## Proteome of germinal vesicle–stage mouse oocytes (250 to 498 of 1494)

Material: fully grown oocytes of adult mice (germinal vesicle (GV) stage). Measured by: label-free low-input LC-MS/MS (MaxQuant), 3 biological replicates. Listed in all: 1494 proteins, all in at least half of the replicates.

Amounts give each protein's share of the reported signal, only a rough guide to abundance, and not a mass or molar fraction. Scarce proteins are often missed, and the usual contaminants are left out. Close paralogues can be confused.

250. Pcx, Pyruvate carboxylase [420 ppm]
251. Pgam1, Phosphoglycerate mutase [410 ppm]
252. Rps12, Small ribosomal subunit protein eS12 [410 ppm]
253. Hnrnpa3, Hnrpa3 protein [410 ppm]
254. Slc25a3, Uncharacterized protein [410 ppm]
255. Ncl, Nucleolin [410 ppm]
256. Gbe1, 1,4-alpha-glucan branching enzyme [410 ppm]
257. Dnm1l, Dynamin-1-like protein [400 ppm]
258. Slc25a31, Solute carrier family 25 (Mitochondrial carrier adenine nucleotide translocator), member 31 [400 ppm]
259. Rars, Arginine--tRNA ligase, cytoplasmic [390 ppm]
260. Ap1b1, AP complex subunit beta [390 ppm]
261. Tacc2, Transforming acidic coiled-coil-containing protein 2 [390 ppm]
262. Ppib, Peptidyl-prolyl cis-trans isomerase [390 ppm]
263. Cox5b-ps, Cytochrome c oxidase polypeptide Vb [390 ppm]
264. Ganab, Alpha glucosidase 2 alpha neutral subunit [390 ppm]
265. Ipo5, Importin N-terminal domain-containing protein [380 ppm]
266. Myl12a, Myosin, light chain 12A, regulatory, non-sarcomeric [380 ppm]
267. Tpm3, Tpm3 protein [380 ppm]
268. Rpl18, 60S ribosomal protein L18 [380 ppm]
269. Fbxw27, F-box and WD-40 domain protein 27 [380 ppm]
270. Carhsp1, CSD_1 domain-containing protein [380 ppm]
271. Pdzk1, Na(+)/H(+) exchange regulatory cofactor NHE-RF3 [370 ppm]
272. Dstn, Actin-depolymerizing factor [370 ppm]
273. Nsfl1c, NSFL1 cofactor p47 [370 ppm]
274. Fxr1, Fragile X mental retardation syndrome-related protein 1 [370 ppm]
275. Ahsa1, Aha1_N domain-containing protein [370 ppm]
276. Rpl4, 60S ribosomal protein L4 [370 ppm]
277. Gnpda2, Glucosamine-6-phosphate isomerase [370 ppm]
278. Edc4, Enhancer of mRNA-decapping protein 4 [370 ppm]
279. Lrrc47, Leucine rich repeat containing 47 [360 ppm]
280. Nexn, Nexilin alpha [360 ppm]
281. Idh3a, Isocitrate dehydrogenase [360 ppm]
282. Phb, Prohibitin [350 ppm]
283. Impdh2, Inosine-5-monophosphate dehydrogenase [350 ppm]
284. Adk, Adenosine kinase [350 ppm]
285. Arf3, Uncharacterized protein [350 ppm]
286. Atg16l1, WD_REPEATS_REGION domain-containing protein [350 ppm]
287. Lamp1, Lysosome-associated membrane glycoprotein 1 [350 ppm]
288. Rab1b, small monomeric GTPase [350 ppm]
289. Rpl7a, 60S ribosomal protein L7a [340 ppm]
290. Tubb5, Tubb5 protein [340 ppm]
291. Rplp2-ps1, Large ribosomal subunit protein P2 [340 ppm]
292. Nlrp4a, NLR family, pyrin domain containing 4A [340 ppm]
293. Rab3gap1, Rab3 GTPase-activating protein catalytic subunit [340 ppm]
294. Rab6a, Ras-related protein Rab-6A [340 ppm]
295. Nlrp9a, NACHT, LRR and PYD domains-containing protein 9A [330 ppm]
296. Hnrnpa1, Helix-destabilizing protein [330 ppm]
297. Naca, NAC-A/B domain-containing protein [330 ppm]
298. Cops3, COP9 signalosome complex subunit 3 [320 ppm]
299. Clta, Clathrin light chain [320 ppm]
300. Ranbp1, RanBD1 domain-containing protein [320 ppm]
301. Uba6, E1 ubiquitin-activating enzyme [320 ppm]
302. Cct5, T-complex protein 1 subunit epsilon [320 ppm]
303. Tfam, Uncharacterized protein [320 ppm]
304. Atp6v1b2, Vacuolar proton pump subunit B [310 ppm]
305. Csl, Citrate synthase [310 ppm]
306. Rab3gap2, Rab3 GTPase-activating protein non-catalytic subunit [310 ppm]
307. Ggct, Gamma-glutamylcyclotransferase [300 ppm]
308. Phb2, Prohibitin [300 ppm]
309. Rpl5, Ribosomal protein L5 [300 ppm]
310. Pik3r1, Phosphatidylinositol 3-kinase 85 kDa regulatory subunit alpha [290 ppm]
311. Ptbp2, Polypyrimidine tract-binding protein 2 [290 ppm]
312. Rhoa, Ras family member A [290 ppm]
313. Rpl8, 60S ribosomal protein L8 [290 ppm]
314. Elobl, Elongin B-like [280 ppm]
315. Hdlbp, Uncharacterized protein [280 ppm]
316. Rac1, Ras-related C3 botulinum toxin substrate 1 [280 ppm]
317. Acsl1, Long-chain-fatty-acid--CoA ligase 1 [280 ppm]
318. Pabpc1, Polyadenylate-binding protein [280 ppm]
319. Acp1, Low molecular weight cytosolic acid phosphatase [280 ppm]
320. Rpl10a, Ribosomal protein [280 ppm]
321. Dnaja4, Uncharacterized protein [280 ppm]
322. Fahd2a, Oxaloacetate tautomerase Fahd2a, mitochondrial [280 ppm]
323. Anp32b, LRRcap domain-containing protein [280 ppm]
324. Myo6, Unconventional myosin-VI [280 ppm]
325. Ywhab, Tyrosine 3-monooxygenase/tryptophan 5-monooxygenase activation protein, beta polypeptide [280 ppm]
326. Fmnl3, Formin-like protein 3 [270 ppm]
327. Tjp1, Tight junction protein ZO-1 [270 ppm]
328. Actn1, Alpha-actinin cytoskeletal isoform [270 ppm]
329. Nucb1, Nucleobindin-1 [270 ppm]
330. Afg3l2, AAA domain-containing protein [270 ppm]
331. Cyb5a, Cytochrome b5 [270 ppm]
332. Elavl2, ELAV-like protein [270 ppm]
333. Ckap5, Cytoskeleton-associated protein 5 [270 ppm]
334. Caprin2, RNA granule protein 140 [270 ppm]
335. Mdh1, Malate dehydrogenase [260 ppm]
336. Hmgb2, Uncharacterized protein [260 ppm]
337. Atg5, Autophagy protein 5 [260 ppm]
338. Rpl7, Ribosomal protein L7 [260 ppm]
339. Rpl14-ps1, 60S ribosomal protein L14 [260 ppm]
340. Rps7, 40S ribosomal protein S7 [260 ppm]
341. Uchl3, Ubiquitin carboxyl-terminal hydrolase [260 ppm]
342. Cxnk1, Connexin-43 [260 ppm]
343. Ndufa4, Cytochrome c oxidase subunit NDUFA4 [260 ppm]
344. Vdac2, Outer mitochondrial membrane protein porin 2 [250 ppm]
345. Rab21, Ras-related protein Rab-21 [250 ppm]
346. mt-Co2, Cytochrome c oxidase subunit 2 [250 ppm]
347. Nedd8, Ubiquitin-like protein NEDD8 [250 ppm]
348. Elob, Elongin-B [250 ppm]
349. Ak2, Nucleoside-diphosphate kinase [250 ppm]
350. Q3U8H8, NTF2 domain-containing protein [250 ppm]
351. Vps35, Vacuolar protein sorting-associated protein 35 [250 ppm]
352. Ddost, Dolichyl-diphosphooligosaccharide--protein glycosyltransferase 48 kDa subunit [250 ppm]
353. Dtx2, RING-type E3 ubiquitin transferase [250 ppm]
354. Cap1, Adenylyl cyclase-associated protein [250 ppm]
355. Rpl12, 60S ribosomal protein L12 [240 ppm]
356. Rpl6, 60S ribosomal protein L6 [240 ppm]
357. Hsd17b10, 17beta-hydroxysteroid dehydrogenase type 10/short chain L-3-hydroxyacyl-CoA dehydrogenase [240 ppm]
358. Dcakd, Dephospho-CoA kinase domain-containing protein [240 ppm]
359. Ddx3x, RNA helicase [240 ppm]
360. Rpl3, Uncharacterized protein [240 ppm]
361. Uqcrc1, Uncharacterized protein [240 ppm]
362. Cox4i1, Cytochrome c oxidase subunit IV isoform 1 [240 ppm]
363. Mapre2, Microtubule-associated protein RP/EB family member 2 [230 ppm]
364. Gmps, Glutamine amidotransferase [230 ppm]
365. Rpl27, 60S ribosomal protein L27 [230 ppm]
366. Rps19, 40S ribosomal protein S19 [230 ppm]
367. Atp5o, ATP synthase peripheral stalk subunit OSCP [230 ppm]
368. Sugt1, CS domain-containing protein [230 ppm]
369. Cpt2, Carn_acyltransf domain-containing protein [230 ppm]
370. Rpl11, 60S ribosomal protein L11 [230 ppm]
371. Cyb5r3, NADH-cytochrome b5 reductase [230 ppm]
372. Eif4g1, Eukaryotic translation initiation factor 4 gamma 1 [230 ppm]
373. Cltb, Clathrin light chain [220 ppm]
374. Synpo, Synaptopodin [220 ppm]
375. Cops6, COP9 signalosome complex subunit 6 [220 ppm]
376. Ahcy, Adenosylhomocysteinase [220 ppm]
377. Prkcsh, Glucosidase 2 subunit beta [220 ppm]
378. Ttc9c, Tetratricopeptide repeat protein 9C [220 ppm]
379. Usp7, Ubiquitin carboxyl-terminal hydrolase 7 [220 ppm]
380. Rps11, 40S ribosomal protein S11 [220 ppm]
381. Tubb3, Tubulin_C domain-containing protein [220 ppm]
382. Fkbp1a, Peptidylprolyl isomerase [220 ppm]
383. Cse1l, Chromosome segregation 1-like protein [220 ppm]
384. Adh5, S-(hydroxymethyl)glutathione dehydrogenase [210 ppm]
385. Stat3, Signal transducer and activator of transcription [210 ppm]
386. mKIAA1256, MKIAA1256 protein [210 ppm]
387. Kdm2b, [Histone H3]-dimethyl-L-lysine(36) demethylase [210 ppm]
388. Cdc42, Uncharacterized protein [210 ppm]
389. Vac14, Protein VAC14 homolog [210 ppm]
390. Cops5, MPN domain-containing protein [210 ppm]
391. Ppa1, Inorganic diphosphatase [210 ppm]
392. Qdpr, Dihydropteridine reductase [210 ppm]
393. Cenpf, LEK1 [210 ppm]
394. Opa1, Dynamin-like GTPase OPA1, mitochondrial [210 ppm]
395. Rps4x, 40S ribosomal protein S4 [210 ppm]
396. Slc44a2, Choline transporter-like protein 2 [210 ppm]
397. Tpmt, Thiopurine S-methyltransferase [210 ppm]
398. Rtcb, RNA-splicing ligase RtcB homolog [210 ppm]
399. Eif4e1b, Eukaryotic translation initiation factor 4E type 1B [210 ppm]
400. Rplp1, Ribosomal protein, large, P1 [210 ppm]
401. Sec22b, Vesicle-trafficking protein SEC22b [200 ppm]
402. Glrx5, Glutaredoxin-related protein 5, mitochondrial [200 ppm]
403. Arcn1, Coatomer subunit delta [200 ppm]
404. Iqgap1, IQ motif containing GTPase activating protein 1 [200 ppm]
405. Mthfd1, C-1-tetrahydrofolate synthase, cytoplasmic [200 ppm]
406. Eef2k, Eukaryotic elongation factor 2 kinase [200 ppm]
407. aco1, Citrate hydro-lyase [200 ppm]
408. Usp5, Ubiquitin carboxyl-terminal hydrolase [200 ppm]
409. Atp5c1, ATP synthase subunit gamma [200 ppm]
410. Psma5, Proteasome subunit alpha type [200 ppm]
411. Ube2k, E2 ubiquitin-conjugating enzyme [200 ppm]
412. Rpn2, Dolichyl-diphosphooligosaccharide--protein glycosyltransferase subunit 2 [200 ppm]
413. Abhd12, 2-arachidonoylglycerol hydrolase ABHD12 [200 ppm]
414. Flnb, Uncharacterized protein [200 ppm]
415. Galm, Aldose 1-epimerase [200 ppm]
416. Dlgap4, Disks large-associated protein 4 [200 ppm]
417. Aimp1, tRNA-binding domain-containing protein [190 ppm]
418. Ppp1ca, Protein-serine/threonine phosphatase [190 ppm]
419. Mrps36, 28S ribosomal protein S36, mitochondrial [190 ppm]
420. Hadha, 3HCDH_N domain-containing protein [190 ppm]
421. Q8C1L7, 40S ribosomal protein S21 [190 ppm]
422. Psmd2, 26S proteasome non-ATPase regulatory subunit 2 [190 ppm]
423. Rps3, 40S ribosomal protein S3 [190 ppm]
424. Rpl13, 60S ribosomal protein L13 [190 ppm]
425. Gspt1, Tr-type G domain-containing protein [190 ppm]
426. Chchd3, Chchd3 protein [180 ppm]
427. Wdr82, WD repeat domain containing 82 [180 ppm]
428. Chchd6, Uncharacterized protein [180 ppm]
429. Mecr, Enoyl-[acyl-carrier-protein] reductase, mitochondrial [180 ppm]
430. Rpl32, Ribosomal protein L32 [180 ppm]
431. Arg2, Arginase [180 ppm]
432. Rps2, 40S ribosomal protein S2 [180 ppm]
433. Fam3c, Protein FAM3C [180 ppm]
434. Septin7, Septin-7 [180 ppm]
435. Aldh6a1, Aldh6a1 protein [180 ppm]
436. 1700071K01Rik, Prohibitin [180 ppm]
437. Dbi, Diazepam binding inhibitor [180 ppm]
438. Rpl23a, Rpl23a protein [180 ppm]
439. Q8K4K8, Antioxidant protein [180 ppm]
440. Atpif1, ATP synthase F1 subunit epsilon [170 ppm]
441. Rbbp7, WD_REPEATS_REGION domain-containing protein [170 ppm]
442. Cops7a, COP9 signalosome complex subunit 7a [170 ppm]
443. Gnb1, Beta1 subnuit of GTP-binding protein [170 ppm]
444. Psma7, Proteasome subunit alpha type [170 ppm]
445. Cgn, Cingulin [170 ppm]
446. Ubqln1, Ubqln1 protein [170 ppm]
447. Sfn, 14-3-3 protein sigma [170 ppm, seen in 2 of 3]
448. Rpl15, Ribosomal protein L15 [170 ppm]
449. Epb41l2, Band 4.1-like protein 2 [170 ppm]
450. Tpp2, Tripeptidyl-peptidase 2 [170 ppm]
451. Hist1h2bj, Histone H2B [160 ppm]
452. Acaa1a, 3-ketoacyl-CoA thiolase A, peroxisomal [160 ppm]
453. Pacsin2, Uncharacterized protein [160 ppm]
454. Cnn3, Calponin [160 ppm]
455. Gm49325, Predicted gene, 49325 [160 ppm]
456. Fxr2, Uncharacterized protein [160 ppm]
457. Lrpap1, Lrpap1 protein [160 ppm]
458. Ski, Ski protein [160 ppm]
459. Eif2s1, Uncharacterized protein [160 ppm]
460. Rps6, 40S ribosomal protein S6 [160 ppm]
461. Chordc1, Cysteine and histidine-rich domain-containing protein 1 [150 ppm]
462. Reep5, Receptor expression-enhancing protein [150 ppm]
463. Atp5h, ATP synthase subunit d, mitochondrial [150 ppm]
464. Hspa4l, Heat shock 70 kDa protein 4L [150 ppm]
465. Psmc6, Proteasome (Prosome, macropain) 26S subunit, ATPase, 6 [150 ppm]
466. Rplp0, 60S acidic ribosomal protein P0 [150 ppm]
467. Fbxw20, F-box and WD-40 domain protein 12 [150 ppm]
468. Atp5pb, ATP synthase F(0) complex subunit B1, mitochondrial [150 ppm]
469. Psmd5, Psmd5 protein [150 ppm]
470. Btf3l4, Transcription factor BTF3 [150 ppm]
471. Pdha1, Pyruvate dehydrogenase E1 component subunit alpha [150 ppm]
472. Psmf1, Proteasome inhibitor PI31 subunit [150 ppm]
473. Ruvbl2, RuvB-like helicase [150 ppm]
474. Rpl38, 60S ribosomal protein L38 [150 ppm]
475. Bsg, Basigin [150 ppm]
476. Eif6, Eukaryotic translation initiation factor 6 [150 ppm]
477. Alad, Delta-aminolevulinic acid dehydratase [150 ppm]
478. Psmc4, 26S proteasome AAA-ATPase subunit RPT3 [140 ppm]
479. Usp15, USP domain-containing protein [140 ppm]
480. Gdf9, Growth/differentiation factor 9 [140 ppm]
481. Psmc3, AAA domain-containing protein [140 ppm]
482. Cnot1, CCR4-NOT transcription complex subunit 1 [140 ppm]
483. Kit, Mast/stem cell growth factor receptor Kit [140 ppm]
484. Capzb, F-actin-capping protein subunit beta [140 ppm]
485. Psmc5, AAA domain-containing protein [140 ppm]
486. Get3, Asna1 protein [140 ppm]
487. Atl3, Atlastin-3 [140 ppm]
488. Ddx1, ATP-dependent RNA helicase DDX1 [140 ppm]
489. Hnrnph1, Heterogeneous nuclear ribonucleoprotein H [140 ppm]
490. Dnajc13, DnaJ heat shock protein family (Hsp40) member C13 [140 ppm]
491. Atp6v1a, V-type proton ATPase catalytic subunit A [140 ppm]
492. Pdxdc1, Pyridoxal-dependent decarboxylase domain-containing protein 1 [140 ppm]
493. Glrx3, Glutaredoxin-3 [130 ppm]
494. Rpl17, Large ribosomal subunit protein uL22 [130 ppm]
495. rps14, Ribosomal protein S14 [130 ppm]
496. Nln, Neurolysin, mitochondrial [130 ppm]
497. Huwe1, HECT-type E3 ubiquitin transferase [130 ppm]
498. Hibadh, 3-hydroxyisobutyrate dehydrogenase [130 ppm]